Fecal metabolites of specific-pathogen-free versus germ-free C57BL/6 mice

Feces from adult male C57BL/6 mice with a conventional specific-pathogen-free microbiota were compared with feces from germ-free mice by untargeted HILIC positive-mode LC-MS. The comparison shows which polar fecal compounds depend on a complex gut microbial community.

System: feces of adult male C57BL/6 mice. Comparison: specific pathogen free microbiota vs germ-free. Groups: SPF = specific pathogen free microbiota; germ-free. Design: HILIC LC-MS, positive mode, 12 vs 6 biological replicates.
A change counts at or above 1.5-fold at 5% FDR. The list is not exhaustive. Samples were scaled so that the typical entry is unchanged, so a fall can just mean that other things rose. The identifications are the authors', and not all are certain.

Of 187 compounds tested, 69 were higher and 76 lower in “SPF” than in “germ-free”.

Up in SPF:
{"name": "N-Acetylhistamine", "factor": "400×", "replicates agreeing": "12/12", "q": "1e-16"}
{"name": "Imidazolepropionic acid", "factor": "390×", "replicates agreeing": "12/12", "q": "7e-15"}
{"name": "N-Methylproline", "factor": "150×", "replicates agreeing": "12/12", "q": "4e-16"}
{"name": "Nicotinic acid", "factor": "120×", "replicates agreeing": "12/12", "q": "1e-16"}
{"name": "N-Acetylaspartic acid", "factor": "90×", "replicates agreeing": "12/12", "q": "2e-09"}
{"name": "Citrulline", "factor": "73×", "replicates agreeing": "12/12", "q": "9e-14"}
{"name": "Gamma-butyrobetaine", "factor": "55×", "replicates agreeing": "12/12", "q": "8e-16"}
{"name": "Phosphocholine", "factor": "53×", "replicates agreeing": "12/12", "q": "1e-07"}
{"name": "Anthranilic acid", "factor": "30×", "replicates agreeing": "12/12", "q": "3e-14"}
{"name": "N-Acetylhistidine", "factor": "25×", "replicates agreeing": "12/12", "q": "5e-12"}
{"name": "2'-Deoxyadenosine", "factor": "23×", "replicates agreeing": "12/12", "q": "1e-05"}
{"name": "Adenosine", "factor": "23×", "replicates agreeing": "12/12", "q": "6e-08"}
{"name": "Ornithine", "factor": "21×", "replicates agreeing": "12/12", "q": "1e-10"}
{"name": "Ectoine", "factor": "18×", "replicates agreeing": "12/12", "q": 0.0003}
{"name": "N-Acetylornithine", "factor": "17×", "replicates agreeing": "12/12", "q": "9e-11"}
{"name": "beta-Alanine", "factor": "13×", "replicates agreeing": "12/12", "q": "3e-10"}
{"name": "Urocanic acid", "factor": "10×", "replicates agreeing": "12/12", "q": "1e-12"}
{"name": "Pantothenic acid", "factor": "9.7×", "replicates agreeing": "12/12", "q": "4e-10"}
{"name": "Ala-Ala", "factor": "8.2×", "replicates agreeing": "12/12", "q": "5e-11"}
{"name": "Xanthine", "factor": "8×", "replicates agreeing": "12/12", "q": "5e-09"}
{"name": "Pyridoxine", "factor": "8×", "replicates agreeing": "12/12", "q": "4e-10"}
{"name": "Methionine", "factor": "7.9×", "replicates agreeing": "12/12", "q": "3e-10"}
{"name": "1-Methylhistamine", "factor": "7.4×", "replicates agreeing": "12/12", "q": "2e-07"}
{"name": "Tyramine", "factor": "7×", "replicates agreeing": "12/12", "q": "5e-12"}
{"name": "Alanine", "factor": "6.8×", "replicates agreeing": "12/12", "q": "4e-10"}
{"name": "3-Methylhistidine", "factor": "6.7×", "replicates agreeing": "12/12", "q": "3e-06"}
{"name": "Histamine", "factor": "6.7×", "replicates agreeing": "12/12", "q": "5e-11"}
{"name": "Tryptamine", "factor": "6.2×", "replicates agreeing": "12/12", "q": "4e-10"}
{"name": "N-Methylserotonin", "factor": "5.8×", "replicates agreeing": "12/12", "q": "3e-08"}
{"name": "Valine", "factor": "5.2×", "replicates agreeing": "12/12", "q": "1e-10"}
{"name": "N-Acetylgalactosamine", "factor": "5.1×", "replicates agreeing": "12/12", "q": "3e-10"}
{"name": "Methylimidazoleacetic acid", "factor": "5.1×", "replicates agreeing": "12/12", "q": "3e-08"}
{"name": "Biotin", "factor": "4.9×", "replicates agreeing": "12/12", "q": "3e-10"}
{"name": "Taurine", "factor": "4.7×", "replicates agreeing": "11/12", "q": 0.002}
{"name": "Phenylalanine", "factor": "4.4×", "replicates agreeing": "12/12", "q": "8e-08"}
{"name": "Tyrosine", "factor": "4.4×", "replicates agreeing": "12/12", "q": "2e-08"}
{"name": "Xanthosine", "factor": "4.2×", "replicates agreeing": "12/12", "q": "5e-06"}
{"name": "Lysine", "factor": "4×", "replicates agreeing": "12/12", "q": "4e-07"}
{"name": "Pyridoxamine", "factor": "4×", "replicates agreeing": "12/12", "q": "2e-06"}
{"name": "N1,N12-Diacetylspermine", "factor": "3.9×", "replicates agreeing": "12/12", "q": "3e-06"}
{"name": "Leu-Gly", "factor": "3.9×", "replicates agreeing": "12/12", "q": "5e-06"}
{"name": "Atenolol", "factor": "3.9×", "replicates agreeing": "12/12", "q": 0.002}
{"name": "Pseudouridine", "factor": "3.8×", "replicates agreeing": "12/12", "q": "5e-08"}
{"name": "Isoleucine", "factor": "3.7×", "replicates agreeing": "12/12", "q": "2e-07"}
{"name": "N-Acetylglutamine", "factor": "3.7×", "replicates agreeing": "12/12", "q": "6e-06"}
{"name": "Leucine", "factor": "3.6×", "replicates agreeing": "12/12", "q": "2e-07"}
{"name": "Guanidinosuccinic acid", "factor": "3.4×", "replicates agreeing": "12/12", "q": "3e-07"}
{"name": "Anserine", "factor": "3.4×", "replicates agreeing": "12/12", "q": 0.0007}
{"name": "Serotonin", "factor": "3.4×", "replicates agreeing": "12/12", "q": "2e-07"}
{"name": "CAR 7:0", "factor": "3.3×", "replicates agreeing": "12/12", "q": "9e-06"}
{"name": "Glycine", "factor": "3×", "replicates agreeing": "12/12", "q": 0.0001}
{"name": "4-Acetamidobutanoic acid", "factor": "2.9×", "replicates agreeing": "12/12", "q": "2e-07"}
{"name": "Bilirubin", "factor": "2.9×", "replicates agreeing": "10/12", "q": 0.03}
{"name": "beta-Guanidinopropionic acid", "factor": "2.8×", "replicates agreeing": "11/12", "q": 0.004}
{"name": "4-Pyridoxic acid", "factor": "2.4×", "replicates agreeing": "12/12", "q": "2e-07"}
{"name": "N-Acetylleucine", "factor": "2.4×", "replicates agreeing": "12/12", "q": "2e-06"}
{"name": "GABA", "factor": "2.4×", "replicates agreeing": "12/12", "q": "1e-05"}
{"name": "1-Methylguanine", "factor": "2.4×", "replicates agreeing": "12/12", "q": "6e-05"}
{"name": "Glutamic acid", "factor": "2.3×", "replicates agreeing": "12/12", "q": "9e-08"}
{"name": "N6-Acetyllysine", "factor": "2.1×", "replicates agreeing": "12/12", "q": 0.0001}
{"name": "Pipecolic acid", "factor": "1.9×", "replicates agreeing": "12/12", "q": "5e-05"}
{"name": "SDMA", "factor": "1.9×", "replicates agreeing": "12/12", "q": "2e-05"}
{"name": "N6,N6-Dimethyllysine", "factor": "1.8×", "replicates agreeing": "12/12", "q": 0.003}
{"name": "Sphinganine", "factor": "1.8×", "replicates agreeing": "12/12", "q": 0.002}
{"name": "Histidine", "factor": "1.8×", "replicates agreeing": "12/12", "q": 0.004}
{"name": "Aspartic acid", "factor": "1.7×", "replicates agreeing": "12/12", "q": 0.004}
{"name": "Methionine sulfoxide", "factor": "1.7×", "replicates agreeing": "12/12", "q": 0.0004}
{"name": "Tryptophan", "factor": "1.5×", "replicates agreeing": "12/12", "q": 0.001}
{"name": "Salsolinol", "factor": "1.5×", "replicates agreeing": "11/12", "q": 0.006}

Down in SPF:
{"compound": "N2,N2-Dimethylguanosine", "factor": "1700×", "replicates agreeing": "12/12", "q": "3e-11"}
{"compound": "1-Methylnicotinamide", "factor": "1300×", "replicates agreeing": "12/12", "q": "5e-17"}
{"compound": "LPC 20:4", "factor": "220×", "replicates agreeing": "12/12", "q": "1e-06"}
{"compound": "LPC 16:1", "factor": "59×", "replicates agreeing": "12/12", "q": "2e-07"}
{"compound": "LPC 20:5", "factor": "37×", "replicates agreeing": "12/12", "q": "2e-07"}
{"compound": "CAR 5:0", "factor": "29×", "replicates agreeing": "12/12", "q": "2e-08"}
{"compound": "Asparagine", "factor": "28×", "replicates agreeing": "12/12", "q": "5e-07"}
{"compound": "LPC O-16:1", "factor": "24×", "replicates agreeing": "12/12", "q": 0.0001}
{"compound": "LPC 18:0", "factor": "21×", "replicates agreeing": "12/12", "q": "8e-08"}
{"compound": "1-Methylguanosine", "factor": "21×", "replicates agreeing": "12/12", "q": "5e-11"}
{"compound": "LPE 18:0", "factor": "19×", "replicates agreeing": "12/12", "q": "8e-08"}
{"compound": "Biopterin", "factor": "18×", "replicates agreeing": "12/12", "q": "4e-13"}
{"compound": "CAR 16:0;OH", "factor": "18×", "replicates agreeing": "12/12", "q": 0.0007}
{"compound": "Glycocholic acid", "factor": "17×", "replicates agreeing": "12/12", "q": "1e-05"}
{"compound": "LPC 18:3", "factor": "16×", "replicates agreeing": "12/12", "q": "2e-07"}
{"compound": "CAR 18:2", "factor": "16×", "replicates agreeing": "12/12", "q": "7e-07"}
{"compound": "LPE 20:0", "factor": "15×", "replicates agreeing": "12/12", "q": "2e-05"}
{"compound": "Pro-Gly", "factor": "14×", "replicates agreeing": "12/12", "q": "1e-11"}
{"compound": "Glucosamine", "factor": "12×", "replicates agreeing": "12/12", "q": "1e-11"}
{"compound": "CAR 2:0", "factor": "11×", "replicates agreeing": "12/12", "q": "2e-08"}
{"compound": "LPC 18:2", "factor": "10×", "replicates agreeing": "12/12", "q": "2e-08"}
{"compound": "LPC 16:0", "factor": "10×", "replicates agreeing": "12/12", "q": "8e-08"}
{"compound": "Nicotinamide", "factor": "10×", "replicates agreeing": "12/12", "q": "3e-11"}
{"compound": "CAR 3:0", "factor": "8.5×", "replicates agreeing": "12/12", "q": "7e-10"}
{"compound": "CAR 18:1;OH", "factor": "8×", "replicates agreeing": "12/12", "q": "3e-07"}
{"compound": "LPC 18:1", "factor": "7.9×", "replicates agreeing": "12/12", "q": "2e-07"}
{"compound": "PE P-38:4 or PE O-38:5", "factor": "7.6×", "replicates agreeing": "11/12", "q": 0.0007}
{"compound": "PE P-38:5 or PE O-38:6", "factor": "7.4×", "replicates agreeing": "11/12", "q": 0.002}
{"compound": "5-Hydroxytryptophan", "factor": "7×", "replicates agreeing": "12/12", "q": "3e-10"}
{"compound": "PC 30:0", "factor": "6.4×", "replicates agreeing": "11/12", "q": 0.0008}
{"compound": "LPE 18:2", "factor": "6.3×", "replicates agreeing": "12/12", "q": "1e-05"}
{"compound": "CAR 16:0", "factor": "6.3×", "replicates agreeing": "12/12", "q": "4e-06"}
{"compound": "PE P-36:4 or PE O-36:5", "factor": "5.9×", "replicates agreeing": "12/12", "q": "4e-05"}
{"compound": "Creatinine", "factor": "5.9×", "replicates agreeing": "11/12", "q": 0.002}
{"compound": "N1-Methyl-2-pyridone-5-carboxamide", "factor": "5.8×", "replicates agreeing": "12/12", "q": "7e-05"}
{"compound": "Creatine", "factor": "5.5×", "replicates agreeing": "12/12", "q": "1e-07"}
{"compound": "PC O-36:5 or PC P-36:4", "factor": "5.4×", "replicates agreeing": "10/12", "q": 0.004}
{"compound": "5-Methylcytidine", "factor": "5.1×", "replicates agreeing": "12/12", "q": "1e-08"}
{"compound": "N-alpha-Acetylarginine", "factor": "5.1×", "replicates agreeing": "12/12", "q": "3e-07"}
{"compound": "4-Guanidinobutanoic acid", "factor": "4.9×", "replicates agreeing": "11/12", "q": 0.0009}
{"compound": "PE P-36:2 or PE O-36:3", "factor": "4.7×", "replicates agreeing": "11/12", "q": 0.0002}
{"compound": "Glutamine", "factor": "4.7×", "replicates agreeing": "12/12", "q": 0.0002}
{"compound": "Histidinol", "factor": "4.6×", "replicates agreeing": "12/12", "q": 0.0002}
{"compound": "LPC 20:1", "factor": "4.6×", "replicates agreeing": "12/12", "q": "5e-05"}
{"compound": "CAR 4:0", "factor": "4.5×", "replicates agreeing": "12/12", "q": "9e-07"}
{"compound": "DMGV", "factor": "4.3×", "replicates agreeing": "12/12", "q": "1e-05"}
{"compound": "Choline", "factor": "4.2×", "replicates agreeing": "12/12", "q": "1e-08"}
{"compound": "Arginine", "factor": "4.2×", "replicates agreeing": "9/12", "q": 0.03}
{"compound": "Phytosphingosine", "factor": "4.1×", "replicates agreeing": "12/12", "q": "4e-07"}
{"compound": "LPE 18:1", "factor": "4.1×", "replicates agreeing": "12/12", "q": 0.0002}
{"compound": "5'-Methylthioadenosine", "factor": "3.6×", "replicates agreeing": "11/12", "q": 0.007}
{"compound": "PE 36:2", "factor": "3.5×", "replicates agreeing": "12/12", "q": "4e-05"}
{"compound": "Carnitine", "factor": "3.4×", "replicates agreeing": "12/12", "q": "3e-08"}
{"compound": "Agmatine", "factor": "3.2×", "replicates agreeing": "10/12", "q": 0.009}
{"compound": "LPE 16:0", "factor": "3.1×", "replicates agreeing": "12/12", "q": 0.0003}
{"compound": "7-Methylguanine", "factor": "3.1×", "replicates agreeing": "12/12", "q": 0.0003}
{"compound": "Cytosine", "factor": "3×", "replicates agreeing": "12/12", "q": "2e-07"}
{"compound": "Cytidine", "factor": "2.8×", "replicates agreeing": "12/12", "q": "2e-07"}
{"compound": "CAR 5:0;DC", "factor": "2.7×", "replicates agreeing": "12/12", "q": 0.0002}
{"compound": "Acisoga", "factor": "2.7×", "replicates agreeing": "12/12", "q": 0.001}
{"compound": "PE P-34:2 or PE O-34:3", "factor": "2.7×", "replicates agreeing": "12/12", "q": 0.009}
{"compound": "PE 34:0", "factor": "2.6×", "replicates agreeing": "10/12", "q": 0.04}
{"compound": "Guanosine", "factor": "2.5×", "replicates agreeing": "11/12", "q": 0.0005}
{"compound": "PE P-34:1 or PE O-34:2", "factor": "2.4×", "replicates agreeing": "12/12", "q": 0.0004}
{"compound": "CAR 18:1", "factor": "2.3×", "replicates agreeing": "12/12", "q": 0.007}
{"compound": "Glu-Lys", "factor": "2.2×", "replicates agreeing": "12/12", "q": 0.0002}
{"compound": "5-Methylcytosine", "factor": "2.2×", "replicates agreeing": "12/12", "q": 0.0003}
{"compound": "PC 36:2", "factor": "2.2×", "replicates agreeing": "11/12", "q": 0.002}
{"compound": "Cadaverine", "factor": "2.2×", "replicates agreeing": "12/12", "q": 0.0004}
{"compound": "CAR 4:0;OH", "factor": "2.1×", "replicates agreeing": "10/12", "q": 0.02}
{"compound": "PC 32:2", "factor": "2.1×", "replicates agreeing": "10/12", "q": 0.01}
{"compound": "N-Acetylalanine", "factor": "2×", "replicates agreeing": "12/12", "q": 0.0001}
{"compound": "ADMA", "factor": "1.9×", "replicates agreeing": "12/12", "q": 0.0002}
{"compound": "Threonine", "factor": "1.8×", "replicates agreeing": "12/12", "q": 0.0003}
{"compound": "CAR 18:0", "factor": "1.8×", "replicates agreeing": "11/12", "q": 0.005}
{"compound": "PC 34:3", "factor": "1.8×", "replicates agreeing": "12/12", "q": 0.007}

Imidazolepropionic acid, a bacterial histidine metabolite, N-acetylhistamine, N-methylproline, citrulline, ornithine and gamma-butyrobetaine, which gut bacteria make from carnitine, are far higher with a microbiota. Lower in SPF feces are many lysophosphatidylcholines and acylcarnitines, methylated nucleosides, 1-methylnicotinamide and the conjugated bile acid glycocholic acid, which gut bacteria deconjugate. Colonized and germ-free mice are housed separately, so cage effects cannot be excluded.